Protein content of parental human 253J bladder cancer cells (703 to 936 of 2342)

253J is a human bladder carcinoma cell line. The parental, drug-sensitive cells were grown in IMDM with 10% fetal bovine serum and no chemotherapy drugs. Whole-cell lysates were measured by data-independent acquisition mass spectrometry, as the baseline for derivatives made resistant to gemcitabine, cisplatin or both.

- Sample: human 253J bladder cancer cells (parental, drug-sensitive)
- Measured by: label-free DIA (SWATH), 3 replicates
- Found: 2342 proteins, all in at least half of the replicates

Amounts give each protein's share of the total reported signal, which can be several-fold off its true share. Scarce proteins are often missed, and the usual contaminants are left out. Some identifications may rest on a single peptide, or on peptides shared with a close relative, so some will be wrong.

CBR3 (Carbonyl reductase [NADPH] 3): 0.032%; OAS3 (2'-5'-oligoadenylate synthase 3): 0.032%; ACTN4 (Alpha-actinin-4): 0.032%; NUDC (Nuclear migration protein nudC): 0.032%; GUK1 (Guanylate kinase): 0.032%; LLGL2 (LLGL scribble cell polarity complex component 2): 0.032%, seen in 2 of 3; DNAJA1 (DnaJ homolog subfamily A member 1): 0.032%; C1orf122 (Uncharacterized protein C1orf122): 0.032%; IRGQ (Immunity-related GTPase family Q protein): 0.032%; EIF3C (Eukaryotic translation initiation factor 3 subunit C): 0.032%, seen in 2 of 3; CNN2 (Calponin-2): 0.032%; LSM2 (U6 snRNA-associated Sm-like protein LSm2): 0.032%; BAG3 (BAG family molecular chaperone regulator 3): 0.032%; SLC26A2 (Sulfate transporter): 0.032%, seen in 2 of 3; PCNP (PEST proteolytic signal-containing nuclear protein): 0.032%, seen in 2 of 3; U2AF2 (Splicing factor U2AF 65 kDa subunit): 0.032%; ARL8B (ADP-ribosylation factor-like protein 8B): 0.032%, seen in 2 of 3.
HSPA4 (Heat shock 70 kDa protein 4): 0.032%; MTREX (Exosome RNA helicase MTR4): 0.032%; RPS6 (Small ribosomal subunit protein eS6): 0.032%; PTBP3 (Polypyrimidine tract-binding protein 3): 0.032%; PLBD2 (Putative phospholipase B-like 2): 0.032%; OLA1 (Obg-like ATPase 1): 0.032%; GLO1 (Lactoylglutathione lyase): 0.032%; HINT2 (Adenosine 5'-monophosphoramidase HINT2): 0.031%; S100A13 (Protein S100-A13): 0.031%; ITGA5 (Integrin alpha-5): 0.031%; CDV3 (Protein CDV3 homolog): 0.031%; NDUFS3 (NADH dehydrogenase [ubiquinone] iron-sulfur protein 3, mitochondrial): 0.031%; CTPS1 (CTP synthase 1): 0.031%; SSR1 (Translocon-associated protein subunit alpha): 0.031%; SUPT4H1 (Transcription elongation factor SPT4): 0.031%; GALNT2 (Polypeptide N-acetylgalactosaminyltransferase 2): 0.031%; TMED10 (Transmembrane emp24 domain-containing protein 10): 0.031%.
PPA1 (Inorganic pyrophosphatase): 0.031%, seen in 2 of 3; HDLBP (Vigilin): 0.031%; TBCB (Tubulin-folding cofactor B): 0.031%, seen in 2 of 3; RAB13 (Ras-related protein Rab-13): 0.031%, seen in 2 of 3; SYNCRIP (Heterogeneous nuclear ribonucleoprotein Q): 0.031%; TMED9 (Transmembrane emp24 domain-containing protein 9): 0.031%; MBNL1 (Muscleblind-like protein 1): 0.031%; KRT19 (Keratin, type I cytoskeletal 19): 0.031%; FH (Fumarate hydratase, mitochondrial): 0.031%; GNPDA1 (Glucosamine-6-phosphate deaminase 1): 0.031%; APOO (MICOS complex subunit MIC26): 0.031%; FHL2 (Four and a half LIM domains protein 2): 0.031%; SH3BGRL (Adapter SH3BGRL): 0.031%; SEC24C (Protein transport protein Sec24C): 0.031%; CYCS (Cytochrome c): 0.031%; PGM5 (Phosphoglucomutase-like protein 5): 0.031%, seen in 2 of 3; EIF3H (Eukaryotic translation initiation factor 3 subunit H): 0.031%.
SEC23IP (SEC23-interacting protein): 0.031%; VPS35 (Vacuolar protein sorting-associated protein 35): 0.031%; YKT6 (Synaptobrevin homolog YKT6): 0.031%; HADH (Hydroxyacyl-coenzyme A dehydrogenase, mitochondrial): 0.031%; GGCT (Gamma-glutamylcyclotransferase): 0.031%, seen in 2 of 3; AP3M1 (AP-3 complex subunit mu-1): 0.031%; SNRPA (U1 small nuclear ribonucleoprotein A): 0.031%; NELFB (Negative elongation factor B): 0.031%, seen in 2 of 3; FEN1 (Flap endonuclease 1): 0.031%; UBE2L3 (Ubiquitin-conjugating enzyme E2 L3): 0.031%; PEA15 (Astrocytic phosphoprotein PEA-15): 0.031%, seen in 2 of 3; LRPPRC (Leucine-rich PPR motif-containing protein, mitochondrial): 0.03%; MATR3 (Matrin-3): 0.03%; ERGIC1 (Endoplasmic reticulum-Golgi intermediate compartment protein 1): 0.03%; PAK2 (Serine/threonine-protein kinase PAK 2): 0.03%; EIF4A2 (Eukaryotic initiation factor 4A-II): 0.03%, seen in 2 of 3; LDHA (L-lactate dehydrogenase A chain): 0.03%.
PRKACB (cAMP-dependent protein kinase catalytic subunit beta): 0.03%; SMS (Spermine synthase): 0.03%; VPS36 (Vacuolar protein-sorting-associated protein 36): 0.03%, seen in 2 of 3; HINT1 (Adenosine 5'-monophosphoramidase HINT1): 0.03%; TPM1 (Tropomyosin alpha-1 chain): 0.03%; AIMP2 (Aminoacyl tRNA synthase complex-interacting multifunctional protein 2): 0.03%; RTRAF (RNA transcription, translation and transport factor protein): 0.03%; FUBP3 (Far upstream element-binding protein 3): 0.03%; TLN1 (Talin-1): 0.03%; GET3 (ATPase GET3): 0.03%; GEMIN5 (Gem-associated protein 5): 0.03%; TM9SF2 (Transmembrane 9 superfamily member 2): 0.03%; PSMB1 (Proteasome subunit beta type-1): 0.03%, seen in 2 of 3; CHMP4B (Charged multivesicular body protein 4b): 0.03%; SF1 (Splicing factor 1): 0.03%, seen in 2 of 3; COPS6 (COP9 signalosome complex subunit 6): 0.03%; EIF3A (Eukaryotic translation initiation factor 3 subunit A): 0.03%.
USP14 (Ubiquitin carboxyl-terminal hydrolase 14): 0.03%; TPX2 (Targeting protein for Xklp2): 0.03%, seen in 2 of 3; MRPL19 (Large ribosomal subunit protein bL19m): 0.03%, seen in 2 of 3; GTF3C5 (General transcription factor 3C polypeptide 5): 0.03%; TUBB3 (Tubulin beta-3 chain): 0.03%; MRPL23 (Large ribosomal subunit protein uL23m): 0.03%; PDS5A (Sister chromatid cohesion protein PDS5 homolog A): 0.03%; CRK (Adapter molecule crk): 0.03%; WDR43 (WD repeat-containing protein 43): 0.029%; PABPN1 (Polyadenylate-binding protein 2): 0.029%; CALU (Calumenin): 0.029%; AK1 (Adenylate kinase isoenzyme 1): 0.029%; PMPCB (Mitochondrial-processing peptidase subunit beta): 0.029%; HDGFL2 (Hepatoma-derived growth factor-related protein 2): 0.029%; ALCAM (CD166 antigen): 0.029%; ACTR2 (Actin-related protein 2): 0.029%; BLOC1S2 (Biogenesis of lysosome-related organelles complex 1 subunit 2): 0.029%, seen in 2 of 3.
YWHAH (14-3-3 protein eta): 0.029%; FDPS (Farnesyl pyrophosphate synthase): 0.029%; PAFAH1B1 (Platelet-activating factor acetylhydrolase IB subunit beta): 0.029%; GNL1 (Guanine nucleotide-binding protein-like 1): 0.029%; NTPCR (Cancer-related nucleoside-triphosphatase): 0.029%; SERPINH1 (Serpin H1): 0.029%; GAPVD1 (GTPase-activating protein and VPS9 domain-containing protein 1): 0.029%; ERLIN2 (Erlin-2): 0.029%; IMP3 (U3 small nucleolar ribonucleoprotein protein IMP3): 0.029%; PES1 (Pescadillo homolog): 0.029%; LETM1 (Mitochondrial proton/calcium exchanger protein): 0.029%, seen in 2 of 3; NSA2 (Ribosome biogenesis protein NSA2 homolog): 0.029%, seen in 2 of 3; POLR1D (DNA-directed RNA polymerases I and III subunit RPAC2): 0.029%, seen in 2 of 3; MSN (Moesin): 0.029%; RPS27 (Small ribosomal subunit protein eS27): 0.029%, seen in 2 of 3; SKP1 (S-phase kinase-associated protein 1): 0.028%; ILKAP (Integrin-linked kinase-associated serine/threonine phosphatase 2C): 0.028%.
GLUD1 (Glutamate dehydrogenase 1, mitochondrial): 0.028%; DYNC1LI2 (Cytoplasmic dynein 1 light intermediate chain 2): 0.028%; SUCLG2 (Succinate--CoA ligase [GDP-forming] subunit beta, mitochondrial): 0.028%; PREP (Prolyl endopeptidase): 0.028%; GOSR1 (Golgi SNAP receptor complex member 1): 0.028%; ALDH6A1 (Methylmalonate-semialdehyde/malonate-semialdehyde dehydrogenase [acylating], mitochondrial): 0.028%, seen in 2 of 3; CD2BP2 (CD2 antigen cytoplasmic tail-binding protein 2): 0.028%, seen in 2 of 3; CTNNA1 (Catenin alpha-1): 0.028%; ROCK2 (Rho-associated protein kinase 2): 0.028%; RAB5A (Ras-related protein Rab-5A): 0.028%, seen in 2 of 3; MUC2 (Mucin-2): 0.028%, seen in 2 of 3; PSMD2 (26S proteasome non-ATPase regulatory subunit 2): 0.028%; SLC3A2 (Amino acid transporter heavy chain SLC3A2): 0.028%; PWP2 (Periodic tryptophan protein 2 homolog): 0.028%; IK (Protein Red): 0.028%; MOGS (Mannosyl-oligosaccharide glucosidase): 0.028%; NT5E (5'-nucleotidase): 0.028%.
STX3 (Syntaxin-3): 0.028%; CYC1 (Cytochrome c1, heme protein, mitochondrial): 0.028%; EIF4A3 (Eukaryotic initiation factor 4A-III): 0.028%; SPTLC1 (Serine palmitoyltransferase 1): 0.028%; RAB6A (Ras-related protein Rab-6A): 0.028%, seen in 2 of 3; PSMD3 (26S proteasome non-ATPase regulatory subunit 3): 0.028%; TFPI2 (Tissue factor pathway inhibitor 2): 0.028%; RBM4 (RNA-binding protein 4): 0.028%, seen in 2 of 3; LARS1 (Leucine--tRNA ligase, cytoplasmic): 0.028%; UBQLN1 (Ubiquilin-1): 0.028%; TOR4A (Torsin-4A): 0.028%; CAPRIN1 (Caprin-1): 0.028%; ACO1 (Cytoplasmic aconitate hydratase): 0.028%; SAP30BP (SAP30-binding protein): 0.028%; TM9SF3 (Transmembrane 9 superfamily member 3): 0.028%; LONP1 (Lon protease homolog, mitochondrial): 0.028%; HEBP1 (Heme-binding protein 1): 0.028%.
STK4 (Serine/threonine-protein kinase 4): 0.028%; SOD2 (Superoxide dismutase [Mn], mitochondrial): 0.027%; MRPL39 (Large ribosomal subunit protein mL39): 0.027%; CDC26 (Anaphase-promoting complex subunit CDC26): 0.027%; WDR77 (Methylosome protein WDR77): 0.027%; DRG1 (Developmentally-regulated GTP-binding protein 1): 0.027%; PSMA7 (Proteasome subunit alpha type-7): 0.027%; PPP3CA (Protein phosphatase 3 catalytic subunit alpha): 0.027%, seen in 2 of 3; CA12 (Carbonic anhydrase 12): 0.027%; GPX1 (Glutathione peroxidase 1): 0.027%; UNC45A (Protein unc-45 homolog A): 0.027%; UPF1 (Regulator of nonsense transcripts 1): 0.027%; CHMP5 (Charged multivesicular body protein 5): 0.027%; UAP1L1 (UDP-N-acetylhexosamine pyrophosphorylase-like protein 1): 0.027%; MGST3 (Glutathione S-transferase 3, mitochondrial): 0.027%, seen in 2 of 3; CTSB (Cathepsin B): 0.027%; ILVBL (2-hydroxyacyl-CoA lyase 2): 0.027%.
KIF2A (Kinesin-like protein KIF2A): 0.027%; PSMC5 (26S proteasome regulatory subunit 8): 0.027%; PBDC1 (Protein PBDC1): 0.027%; DCTD (Deoxycytidylate deaminase): 0.027%; PNN (Pinin): 0.027%; MMS19 (MMS19 nucleotide excision repair protein homolog): 0.027%; GDI2 (Rab GDP dissociation inhibitor beta): 0.027%; SYPL1 (Synaptophysin-like protein 1): 0.027%, seen in 2 of 3; TPD52L1 (Tumor protein D53): 0.027%; DCLK1 (Serine/threonine-protein kinase DCLK1): 0.027%; CNDP2 (Cytosolic non-specific dipeptidase): 0.027%; LUC7L3 (Luc7-like protein 3): 0.027%; EGFR (Epidermal growth factor receptor): 0.027%; CAPZB (F-actin-capping protein subunit beta): 0.027%; MOV10 (Helicase MOV-10): 0.027%; TIMP1 (Metalloproteinase inhibitor 1): 0.027%; PARP1 (Poly [ADP-ribose] polymerase 1): 0.027%.
HEBP2 (Heme-binding protein 2): 0.027%; NCAPD2 (Condensin complex subunit 1): 0.027%; RBBP4 (Histone-binding protein RBBP4): 0.027%; KTN1 (Kinectin): 0.027%, seen in 2 of 3; ACADVL (Very long-chain specific acyl-CoA dehydrogenase, mitochondrial): 0.027%; STAMBP (STAM-binding protein): 0.027%; SLC25A13 (Electrogenic aspartate/glutamate antiporter SLC25A13, mitochondrial): 0.027%; TBL2 (Transducin beta-like protein 2): 0.027%, seen in 2 of 3; CCAR2 (Cell cycle and apoptosis regulator protein 2): 0.027%; EEF1E1 (Eukaryotic translation elongation factor 1 epsilon-1): 0.027%, seen in 2 of 3; PROCR (Endothelial protein C receptor): 0.027%, seen in 2 of 3; MCM2 (DNA replication licensing factor MCM2): 0.027%; CHCHD3 (MICOS complex subunit MIC19): 0.027%; DYNLRB1 (Dynein light chain roadblock-type 1): 0.027%, seen in 2 of 3; PPIC (Peptidyl-prolyl cis-trans isomerase C): 0.027%; GNAI2 (Guanine nucleotide-binding protein G(i) subunit alpha-2): 0.026%; SEC23A (Protein transport protein Sec23A): 0.026%.
SNRNP70 (U1 small nuclear ribonucleoprotein 70 kDa): 0.026%; PSMB5 (Proteasome subunit beta type-5): 0.026%; YWHAB (14-3-3 protein beta/alpha): 0.026%; RPL23 (Large ribosomal subunit protein uL14): 0.026%, seen in 2 of 3; PLEC (Plectin): 0.026%; COPS8 (COP9 signalosome complex subunit 8): 0.026%, seen in 2 of 3; CLIC4 (Chloride intracellular channel protein 4): 0.026%; FKBP2 (Peptidyl-prolyl cis-trans isomerase FKBP2): 0.026%; SCARB2 (Lysosome membrane protein 2): 0.026%; NDUFA13 (NADH dehydrogenase [ubiquinone] 1 alpha subcomplex subunit 13): 0.026%, seen in 2 of 3; EMC7 (Endoplasmic reticulum membrane protein complex subunit 7): 0.026%; PTGFRN (Prostaglandin F2 receptor negative regulator): 0.026%, seen in 2 of 3; RAVER1 (Ribonucleoprotein PTB-binding 1): 0.026%; ARFGAP3 (ADP-ribosylation factor GTPase-activating protein 3): 0.026%; AGTRAP (Type-1 angiotensin II receptor-associated protein): 0.026%; CAPZA2 (F-actin-capping protein subunit alpha-2): 0.026%; UBAP2L (Ubiquitin-associated protein 2-like): 0.026%.
EXOSC8 (Exosome complex component RRP43): 0.026%, seen in 2 of 3; RCC2 (Protein RCC2): 0.026%; IMPA1 (Inositol monophosphatase 1): 0.026%; EMC8 (ER membrane protein complex subunit 8): 0.026%; TMEM167A (Protein kish-A): 0.026%; EXOSC1 (Exosome complex component CSL4): 0.026%; RPIA (Ribose-5-phosphate isomerase): 0.026%; PRKCI (Protein kinase C iota type): 0.026%, seen in 2 of 3; FAM169A (Soluble lamin-associated protein of 75 kDa): 0.026%; MCM3 (DNA replication licensing factor MCM3): 0.026%; EIF3K (Eukaryotic translation initiation factor 3 subunit K): 0.026%; MARCKS (Myristoylated alanine-rich C-kinase substrate): 0.026%, seen in 2 of 3; ARCN1 (Coatomer subunit delta): 0.026%.